## WD repeat-containing protein 1 (WDR1), Homo sapiens (entries 1 to 299 of 1497)

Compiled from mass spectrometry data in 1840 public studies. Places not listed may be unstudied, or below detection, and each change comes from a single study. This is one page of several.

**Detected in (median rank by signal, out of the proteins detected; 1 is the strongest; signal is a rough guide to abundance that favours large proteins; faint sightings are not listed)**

- SaOS-2 cells: #28 of 7000 (1 study)
- osteoblasts: #44 of 7100 (1 study)
- iPSC-derived astrocytes (Homo sapiens with JC polyomavirus): #47 of 7600 (1 study)
- LX-2 cells: #48 of 7300 (2 studies, 47 to 48)
- SEM cells: #51 of 8100 (1 study)
- CD4+CCR6+ T cells: #40 of 5000 (1 study)
- mesangial cells: #47 of 6800 (1 study)
- SNU-423 cells: #49 of 6600 (1 study)
- D283 Med cells: #63 of 9600 (1 study)
- kidney tubular epithelial cells: #63 of 9200 (1 study)
- platelets: #37 of 3100 (7 studies, 17 to 90)
- memory T cells: #52 of 5500 (1 study)
- osteosarcoma cells: #59 of 7100 (1 study)
- blood platelets: #38 of 2600 (4 studies, 24 to 72)
- U1 cells (Homo sapiens with Human immunodeficiency virus 1): #63 of 6400 (1 study)
- naive T cells: #59 of 5400 (1 study)
- dental pulp stem cells: #53 of 4400 (1 study)
- mature monocyte-derived dendritic cells (Homo sapiens with human herpesvirus 2): #50 of 3800 (1 study)
- mature monocyte-derived dendritic cells (Homo sapiens with human herpesvirus 1): #50 of 3800 (1 study)
- HSB-2 cells: #48 of 3300 (1 study)
- LS1034 cells: #76 of 7900 (1 study)
- LOUCY cells: #52 of 3600 (1 study)
- KARPAS-45 cells: #50 of 3400 (1 study)
- mature monocyte-derived dendritic cells: #54 of 3800 (1 study)
- monocyte-derived mature dendritic cells (Homo sapiens with Human alphaherpesvirus 2): #55 of 3900 (1 study)
- thymus: #49 of 3100 (1 study)
- GAMG cells: #74 of 7000 (2 studies, 44 to 100)
- ALL-SIL cells: #52 of 3300 (1 study)
- CD3+ T cells: #51 of 3100 (1 study)
- meibomian gland carcinoma cells: #57 of 3800 (1 study)
- monocyte-derived mature dendritic cells: #58 of 3900 (1 study)
- ECRF24 cells: #54 of 3300 (1 study)
- CD8+ T cell clones: #51 of 2800 (1 study)
- triple-negative breast cancer cells: #46 of 2300 (1 study)
- liver endothelial cells: #89 of 8400 (1 study)
- bronchial epithelial cells (Homo sapiens with Severe acute respiratory syndrome coronavirus 2): #71 of 5400 (1 study)
- lung microvascular endothelial cells: #66 of 4600 (1 study)
- THP-1 macrophages (Homo sapiens with Vaccinia virus): #84 of 7200 (1 study)
- bronchial epithelial cells (Homo sapiens with Severe acute respiratory syndrome-related coronavirus): #73 of 5400 (1 study)
- cardiac endothelial cells: #91 of 8400 (1 study)
- monocyte-derived mature dendritic cells (Homo sapiens with Human alphaherpesvirus 1): #62 of 3900 (1 study)
- blood outgrowth endothelial cells: #91 of 8300 (1 study)
- organotypic epidermis: #82 of 6700 (1 study)
- cardiac fibroblasts: #58 of 3200 (2 studies, 46 to 70)
- monocytes (Homo sapiens with Zika virus): #55 of 2800 (1 study)
- placenta barrier model: #88 of 7000 (1 study)
- conventional CD4+ T cells: #58 of 3000 (1 study)
- fibroblasts: #80 of 5700 (6 studies, 68 to 300)
- bone marrow stromal stem cells: #65 of 3700 (1 study)
- Hep3B2.1-7 cells: #87 of 6600 (1 study)
- lung endothelial cells: #99 of 8500 (1 study)
- AC16 cells (Homo sapiens with Severe acute respiratory syndrome coronavirus 2): #71 of 4400 (1 study)
- CCRF-CEM cells: #65 of 3600 (1 study)
- brain endothelial cells: #100 of 8500 (1 study)
- cholangiocytes: #95 of 7500 (1 study)
- internal thoracic artery endothelial cells: #61 of 3000 (1 study)
- LS180 cells: #120 of 11000 (1 study)
- DAOY cells: #88 of 5900 (2 studies, 58 to 120)
- kidney endothelial cells: #110 of 8500 (1 study)
- stem cell-derived cerebral organoids: #87 of 5600 (1 study)
- retinal pigment epithelium: #99 of 7100 (1 study)
- iPSC-derived retinal pigment epithelium: #100 of 7600 (1 study)
- BJ-5ta cells: #95 of 6400 (1 study)
- WI-38 cells: #60 of 2500 (1 study)
- HCCLM3 cells: #92 of 5800 (1 study)
- 1321N1 cells: #130 of 11000 (1 study)
- chronic lymphocytic leukemia cells: #75 of 3800 (3 studies, 62 to 140)
- regulatory T cells: #68 of 3100 (1 study)
- SNU-C5 cells (Homo sapiens with Escherichia coli): #120 of 9100 (1 study)
- mesenchymal stem cells: #85 of 4800 (4 studies, 54 to 930)
- intermediate monocytes: #79 of 4100 (1 study)
- HFFF2 cells: #100 of 6700 (1 study)
- hTERT RPE-1 cells: #100 of 7100 (3 studies, 80 to 260)
- peripheral blood mononuclear cells: #96 of 5900 (5 studies, 35 to 180)
- neuroepithelial stem cells: #71 of 3200 (1 study)
- aortic endothelial cells: #98 of 6100 (2 studies, 92 to 100)
- iPSC-derived microglia: #87 of 4800 (4 studies, 65 to 160)
- ARPE-19 cells: #100 of 6600 (2 studies, 90 to 120)
- pericytes: #100 of 6500 (1 study)
- microglia: #110 of 7200 (1 study)
- umbilical cord blood: #60 of 2200 (1 study)
- dentate gyrus: #91 of 4900 (1 study)
- HK-2 cells (Homo sapiens with Severe acute respiratory syndrome coronavirus 2): #86 of 4300 (1 study)
- RPTEC/TERT1 cells: #76 of 3300 (2 studies, 72 to 79)
- bone marrow mesenchymal stem cells: #83 of 4000 (3 studies, 74 to 270)
- IMR-90 cells: #110 of 7500 (1 study)
- giant cell tumor of bone cells: #110 of 7000 (1 study)
- monocyte-derived dendritic cells: #62 of 2100 (1 study)
- astrocytes: #85 of 4000 (3 studies, 61 to 100)
- myoblasts (Homo sapiens with Zika virus): #78 of 3300 (1 study)
- iPSC-derived myoblasts: #100 of 5700 (1 study)
- CD34+ hematopoietic stem/progenitor cells: #110 of 7000 (1 study)
- astrocytes (Homo sapiens with Severe acute respiratory syndrome coronavirus 2): #100 of 5600 (1 study)
- SNU-C5 cells: #120 of 8000 (1 study)
- 786-O cells: #56 of 1600 (3 studies, 42 to 170)
- bone marrow stromal cells: #74 of 2800 (2 studies, 60 to 88)
- H441 cells: #120 of 7600 (3 studies, 100 to 610)
- MFM223 and MDA-MB-231 cells: #120 of 6900 (1 study)
- cancer-associated fibroblasts: #120 of 6700 (2 studies, 52 to 180)
- MOLT-16 cells: #82 of 3400 (1 study)
- A-498 cells: #100 of 5300 (2 studies, 75 to 130)
- low-grade serous ovarian cancer cells: #83 of 3400 (1 study)
- dermal lymphatic endothelial cells: #99 of 4600 (1 study)
- SKM-1 cells: #110 of 6000 (1 study)
- myoblasts: #76 of 2700 (2 studies, 74 to 77)
- HFFF-TERT fibroblasts: #120 of 6900 (2 studies, 97 to 150)
- induced regulatory T cells: #87 of 3500 (1 study)
- cultured breast cell line: #120 of 6900 (1 study)
- podocytes: #77 of 2700 (2 studies, 76 to 78)
- SCaBER cells: #110 of 5400 (1 study)
- THP-1 macrophages: #85 of 3200 (11 studies, middle half 68 to 130)
- coronary artery endothelial cells: #94 of 3900 (4 studies, 76 to 160)
- HFFF-TERT fibroblasts (Homo sapiens with Vaccinia virus): #130 of 6900 (2 studies, 100 to 150)
- gastric tumor tissue immune cells: #62 of 1600 (1 study)
- choroid plexus organoids: #120 of 6300 (1 study)
- endothelial cells: #80 of 2700 (2 studies, 77 to 82)
- MCF7 and T47D cells: #130 of 7400 (1 study)
- blood neutrophils: #91 of 3500 (10 studies, middle half 80 to 140)
- U251 cells: #120 of 5400 (3 studies, 82 to 210)
- NCI-H660 cells: #160 of 9500 (1 study)
- HUVEC: #120 of 6000 (7 studies, 84 to 320)
- SK-N-SH cells (Homo sapiens with Severe acute respiratory syndrome coronavirus 2): #110 of 4600 (1 study)
- pericytes (Homo sapiens with Human immunodeficiency virus 1 with Severe acute respiratory syndrome coronavirus 2): #130 of 6500 (1 study)
- bone marrow mesenchymal stromal cells: #110 of 4800 (2 studies, 110 to 120)
- Jurkat cells: #120 of 5000 (20 studies, middle half 76 to 200)
- fibroblasts (Homo sapiens with Murine respirovirus): #140 of 7300 (1 study)
- Hs68 cells: #56 of 1200 (1 study)
- TIG-3 cells: #140 of 6700 (1 study)
- KURAMOCHI cells: #120 of 5100 (1 study)
- brain microvascular endothelial cells: #120 of 4900 (5 studies, 91 to 170)
- nasal epithelium ALI culture: #110 of 4300 (1 study)
- skin-derived mast cells: #110 of 4100 (1 study)
- WM239A cells: #140 of 7200 (1 study)
- CD4+ T cells: #120 of 5200 (4 studies, 53 to 820)
- urothelial tumor cells: #100 of 3700 (1 study)
- UPMD2 cells: #95 of 3200 (1 study)
- luminal progenitor cells: #130 of 5800 (1 study)
- gastric tumor stroma: #67 of 1500 (1 study)
- low-grade serous ovarian carcinoma cell lines: #130 of 5500 (1 study)
- pericytes (Homo sapiens with Severe acute respiratory syndrome coronavirus 2): #140 of 6500 (1 study)
- iPSC-derived macrophages: #120 of 4500 (4 studies, 70 to 200)
- RC-K8 cells: #150 of 7800 (1 study)
- limbal epithelial stem cells: #110 of 4100 (1 study)
- urinary bladder: #96 of 3100 (2 studies, 85 to 110)
- tumor: #140 of 6200 (1 study)
- gingival fibroblasts (Homo sapiens with Human alphaherpesvirus 1): #130 of 5200 (1 study)
- Huh7 cells (Homo sapiens with SARS coronavirus): #150 of 6500 (1 study)
- H1299 cells: #160 of 7300 (3 studies, 150 to 250)
- infrarenal aorta: #89 of 2300 (1 study)
- Caco-2 cells (Homo sapiens with Severe acute respiratory syndrome coronavirus 2): #130 of 5100 (4 studies, 110 to 230)
- nasal epithelium ALI culture (Homo sapiens with Severe acute respiratory syndrome coronavirus 2): #120 of 4300 (1 study)
- fibroblasts (Homo sapiens with human cytomegalovirus): #150 of 6600 (1 study)
- pancreatic tumor: #130 of 5100 (4 studies, 94 to 180)
- skeletal muscle myotubes: #110 of 3400 (2 studies, 73 to 150)
- glioblastoma tumor: #100 of 3100 (1 study)
- OECM-1 cells: #150 of 6700 (1 study)
- ovarian clear cell carcinoma cells: #150 of 6100 (1 study)
- KM12C cells: #160 of 6800 (1 study)
- CD4+ CAR-T cells: #140 of 5100 (1 study)
- activated CD4+ T cells: #110 of 3400 (1 study)
- urothelial tumoroids: #120 of 3800 (1 study)
- Tig120 fibroblasts: #110 of 3500 (1 study)
- NB4 cells: #140 of 4900 (2 studies, 73 to 200)
- stem cell-derived cardiomyocyte aggregates: #120 of 4000 (1 study)
- peripheral blood leukemia cells: #150 of 5600 (3 studies, 110 to 200)
- ACHN cells: #120 of 3400 (1 study)
- CHLA-266 cells: #100 of 2700 (1 study)
- thoracic aorta: #160 of 6800 (1 study)
- monocytes: #110 of 2900 (4 studies, 55 to 300)
- neutrophils: #110 of 3100 (4 studies, 50 to 160)
- HFFF-TERT fibroblasts (Homo sapiens with human cytomegalovirus): #150 of 5800 (1 study)
- aortic smooth muscle cells: #140 of 5300 (1 study)
- HMEC-1 cells: #120 of 3300 (1 study)
- NT2-D1 cells: #140 of 4800 (1 study)
- skin fibroblasts: #130 of 3900 (10 studies, middle half 90 to 140)
- NIH:OVCAR-3 cells: #140 of 4900 (1 study)
- 2-cell embryo: #160 of 6100 (1 study)
- PL45 cells: #100 of 2500 (1 study)
- UPMM2 cells: #110 of 3000 (1 study)
- tumor interstitial fluid: #76 of 1400 (2 studies, 30 to 120)
- germinal vesicle oocytes: #160 of 6000 (1 study)
- HUVEC-CS cells: #160 of 5900 (1 study)
- trophectoderm stem cells: #110 of 3000 (1 study)
- femoral artery: #120 of 3600 (1 study)
- keratinocytes: #130 of 4100 (6 studies, 95 to 220)
- AC16 cells: #170 of 6500 (2 studies, 160 to 170)
- WPMY-1 cells: #120 of 3100 (1 study)
- pancreatic stellate cells: #110 of 2600 (2 studies, 61 to 150)
- PSN1 cells: #200 of 8900 (1 study)
- CD8+ T cells: #100 of 2400 (4 studies, 58 to 110)
- tumor pericytes: #160 of 5600 (1 study)
- 3D bone model: #120 of 3300 (1 study)
- N/TERT keratinocytes: #140 of 4700 (1 study)
- Panc 10.05 cells: #160 of 5500 (1 study)
- intervertebral disc (Homo sapiens with Mycobacterium tuberculosis): #79 of 1400 (1 study)
- liver metastasis: #180 of 7000 (1 study)
- MDA-MB-231 cells: #140 of 4100 (40 studies, middle half 94 to 200)
- P12-ICHIKAWA cells: #120 of 3300 (1 study)
- MDA-MB-231-LM2 cells: #160 of 5600 (1 study)
- colon goblet cells: #180 of 6800 (1 study)
- H226 cells: #120 of 3100 (1 study)
- PL-21 cells: #160 of 5700 (1 study)
- liver sinusoidal endothelial cells: #180 of 6800 (1 study)
- 3D intestinal model: #71 of 1100 (1 study)
- astrocytes (Homo sapiens with Human immunodeficiency virus 1 with Severe acute respiratory syndrome coronavirus 2): #160 of 5600 (1 study)
- pancreatic duct-like organoids: #160 of 5200 (2 studies, 130 to 180)
- hepatic stellate cells: #170 of 6400 (1 study)
- metastatic tumor: #99 of 2100 (1 study)
- CFPAC-1 cells: #100 of 2200 (2 studies, 94 to 110)
- adipose tissue mast cells: #120 of 3000 (1 study)
- skin mast cells: #120 of 2900 (1 study)
- RMG-1 cells: #110 of 2500 (1 study)
- NCI-H1975 cells: #160 of 5500 (2 studies, 130 to 200)
- dermal fibroblasts: #160 of 5300 (10 studies, middle half 92 to 210)
- NCI-H838 cells: #120 of 3100 (1 study)
- HPB-ALL cells: #130 of 3200 (1 study)
- SW1463 cells: #210 of 8600 (1 study)
- DKFZ-BT66 cells: #170 of 5700 (1 study)
- colon: #150 of 4300 (9 studies, middle half 110 to 200)
- AGS cells: #160 of 5300 (3 studies, 140 to 220)
- Huh7 cells (Homo sapiens with Severe acute respiratory syndrome coronavirus 2): #170 of 5900 (2 studies, 140 to 200)
- lentoid bodies: #210 of 8700 (1 study)
- bladder cancer cell lines: #160 of 4900 (1 study)
- occipital artery: #150 of 4200 (1 study)
- Caki-1 cells: #110 of 2200 (3 studies, 100 to 520)
- SET-2 cells: #180 of 5900 (1 study)
- olfactory mucosa: #130 of 3300 (1 study)
- olfactory bulb: #130 of 3000 (2 studies, 120 to 140)
- DU145 cells: #180 of 6200 (2 studies, 140 to 220)
- colon mucosa: #140 of 3700 (4 studies, 130 to 160)
- cultured adipocytes: #180 of 6000 (1 study)
- HBEC3-KT cells: #160 of 4600 (1 study)
- Capan-2 cells: #120 of 2400 (3 studies, 110 to 120)
- AML blasts: #180 of 5800 (2 studies, 140 to 220)
- HLE-B3 cells: #160 of 4600 (1 study)
- THP-1 cells: #160 of 4400 (20 studies, middle half 130 to 220)
- MOLT-4 cells: #180 of 5600 (2 studies, 160 to 200)
- HFFF2 cells (Homo sapiens with Human betaherpesvirus 5): #200 of 6800 (1 study)
- foreskin fibroblasts: #130 of 3000 (3 studies, 110 to 160)
- bone marrow leukemic blasts: #110 of 2200 (1 study)
- ovarian tumor: #210 of 7300 (3 studies, 150 to 220)
- iPSC-derived astrocytes: #200 of 6800 (4 studies, 58 to 810)
- prostate: #120 of 2500 (5 studies, 92 to 570)
- RCC4 cells: #200 of 6300 (1 study)
- KGN cells: #160 of 4100 (3 studies, 55 to 170)
- PNT1A cells: #180 of 5300 (1 study)
- OPM-2 cells: #220 of 8100 (1 study)
- CD8+ CAR-T cells: #200 of 6400 (1 study)
- MNT-1 cells: #190 of 5800 (2 studies, 170 to 200)
- HFFF-TERT fibroblasts (Homo sapiens with Human betaherpesvirus 5): #210 of 7000 (2 studies, 160 to 250)
- midbrain organoids: #160 of 4400 (2 studies, 150 to 180)
- T-ALL cells: #170 of 4800 (2 studies, 110 to 240)
- SU.86.86 cells: #220 of 7900 (1 study)
- NCI-H1650 cells: #140 of 3300 (1 study)
- iPSC-derived cardiomyocytes: #170 of 4600 (8 studies, middle half 110 to 290)
- umbilical vein endothelial cells: #160 of 4100 (6 studies, 100 to 180)
- LM3 cells: #180 of 5300 (1 study)
- SW1990 cells: #210 of 7000 (1 study)
- HPAC cells: #120 of 2400 (3 studies, 120 to 130)
- HT-1080 cells: #180 of 5000 (5 studies, 140 to 230)
- intestinal epithelial cell monolayers: #190 of 5500 (1 study)
- THP-1 cells (Homo sapiens with Mycobacterium marinum): #140 of 3100 (1 study)
- peripheral blood leukocytes: #160 of 4100 (1 study)
- colorectal cancer organoids: #180 of 4600 (4 studies, 150 to 530)
- THP-1 cells (Homo sapiens with Semliki Forest virus): #180 of 4900 (1 study)
- low-density neutrophils: #150 of 3200 (1 study)
- synovial membrane: #220 of 7000 (1 study)
- iris: #140 of 2800 (1 study)
- upper respiratory tract swabs (Homo sapiens with Severe acute respiratory syndrome coronavirus 2): #91 of 1200 (1 study)
- hCMEC/D3 cells: #190 of 5500 (2 studies, 180 to 210)
- lymphoma cell lines: #250 of 9100 (1 study)
- thrombus: #110 of 1800 (2 studies, 40 to 180)
- cartilage chondrocytes: #150 of 3100 (1 study)
- HFF-1 cells: #180 of 4700 (4 studies, 160 to 200)
- induced neurons: #200 of 5900 (5 studies, 110 to 630)
- left atrium: #190 of 5300 (1 study)
- lung tumor: #180 of 4700 (5 studies, 110 to 280)
- HFF-1 cells (Homo sapiens with Monkeypox virus): #150 of 3000 (1 study)
- bone marrow: #160 of 3800 (2 studies, 100 to 220)
- colorectal tumor: #170 of 4000 (5 studies, 160 to 300)
- gingival crevicular fluid (Homo sapiens with microbial community): #130 of 2500 (1 study)
- MDA-MB-468 cells: #200 of 5600 (5 studies, 97 to 320)
- umbilical artery: #60 of 500 (1 study)
- testicular peritubular cells: #140 of 2600 (2 studies, 130 to 140)
- A549-hACE2 cells (Homo sapiens with Severe acute respiratory syndrome coronavirus 2): #220 of 6700 (1 study)
- U-87 MG cells: #190 of 5200 (4 studies, 120 to 380)
- H9 embryonic stem cells: #180 of 4600 (1 study)
- C-28/I2 cells: #170 of 3800 (1 study)
- EOL-1 cells: #210 of 5900 (1 study)
- OKF6/TERT1 cells: #180 of 4100 (1 study)
- bone marrow mesenchymal progenitor cells: #160 of 3500 (1 study)
- Ewing sarcoma cells: #230 of 7300 (1 study)
- granulosa cells: #170 of 4000 (4 studies, 140 to 280)
- NCI-H1568 cells: #230 of 7200 (1 study)
- HPNE cells: #140 of 2600 (2 studies, 120 to 160)
- UPMM3 cells: #160 of 3200 (1 study)
- trophoblast stem cells: #200 of 5200 (2 studies, 130 to 260)
- HT-29 cells: #230 of 7100 (6 studies, 140 to 740)
- HFE cells: #110 of 1700 (1 study)